# Protein CAJ1 (CAJ1), Saccharomyces cerevisiae [P39101]

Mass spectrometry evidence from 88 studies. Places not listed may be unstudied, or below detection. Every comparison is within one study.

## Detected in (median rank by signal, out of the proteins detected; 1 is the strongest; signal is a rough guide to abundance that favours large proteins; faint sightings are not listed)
- colonies: #640 of 2500 (1 study)
- cultured cells: #780 of 3100 (78 studies, middle half 600 to 950)
- meiotic cells: #1000 of 2600 (1 study)

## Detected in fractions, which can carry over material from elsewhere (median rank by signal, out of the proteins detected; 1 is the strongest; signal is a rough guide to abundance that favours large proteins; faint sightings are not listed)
- cultured cells, crude membranes: #420 of 3500 (1 study)
- cultured cells, vacuoles: #410 of 2100 (1 study)
- cultured cells, 12,000 g pellet: #630 of 3600 (1 study)
- cultured cells, 78,000 g pellet: #620 of 2800 (1 study)
- cultured cells, 24,000 g pellet: #700 of 3400 (1 study)
- cultured cells, mitochondria: #740 of 3500 (2 studies, 710 to 760)
- cultured cells, insoluble fraction: #780 of 3300 (1 study)
- cultured cells, soluble fraction: #710 of 2700 (1 study)
- cultured cells, 6,000 g pellet: #880 of 4000 (1 study)
- cultured cells, nucleus: #900 of 3400 (2 studies, 830 to 970)

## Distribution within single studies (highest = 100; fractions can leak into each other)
- fractions of cultured cells: crude membranes 100, whole 75, ER membranes, Rtn1 immunoisolation 17, carbonate-washed membranes 13

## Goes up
- Saccharomyces cerevisiae cultures (total lysate); 42 °C for 30 min vs 25 °C: 1.7× (n=3)
- chromatin fraction of alpha-factor G1-arrested Saccharomyces cerevisiae cells; Zeocin vs untreated, in wild-type cells: 1.4× (n=3)
- clarified lysate of Saccharomyces cerevisiae BY4742 cells from log-phase culture; desiccated and rehydrated soluble fraction vs total lysate: 1.6× (n=3)
- mitochondria isolated from Saccharomyces cerevisiae YPH499 cells; 37 °C vs 23 °C in wild type: 1.7× (n=4)

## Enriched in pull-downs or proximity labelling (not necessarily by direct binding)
- streptavidin pull-downs from Saccharomyces cerevisiae cells overexpressing Pex3 under the TEF1 promoter, grown in YPAD with biotin; Pex3-TurboID pull-down vs control without TurboID, both with 100 µM biotin for 3 h: 7.8× (n=3)

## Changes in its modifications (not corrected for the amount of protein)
- S136 phosphorylation (P39101): Saccharomyces cerevisiae cells grown in synthetic dextrose complete medium; rapamycin for 1 h vs untreated, in npr1 deletion cells: 1.5× higher (n=3)
- S136 phosphorylation (P39101): Saccharomyces cerevisiae BY4741 cells; starvation vs exponential growth: 6.2× higher (n=2)
- S251 phosphorylation (P39101): Saccharomyces cerevisiae wild-type cells grown in synthetic dextrose complete medium; nitrogen starvation vs exponential growth, wild type: 1.8× lower (n=6)
- S266 phosphorylation (P39101): Saccharomyces cerevisiae cells grown in synthetic dextrose complete medium; rapamycin for 1 h vs untreated, in npr1 deletion cells: 1.8× lower (n=3)
- S266 phosphorylation (P39101): Saccharomyces cerevisiae wild-type cells grown in synthetic dextrose complete medium; nitrogen starvation vs exponential growth, wild type: 6× lower (n=6)
- S266 phosphorylation (P39101): Saccharomyces cerevisiae BY4741 cells; starvation vs exponential growth: 37× higher (n=2)
- T137 phosphorylation (P39101): Saccharomyces cerevisiae cells grown in synthetic dextrose complete medium; rapamycin for 1 h vs untreated, in npr1 deletion cells: 1.5× higher (n=3)
- T289 phosphorylation (P39101): Saccharomyces cerevisiae wild-type cells grown in synthetic dextrose complete medium; nitrogen starvation vs exponential growth, wild type: 1.6× higher (n=6)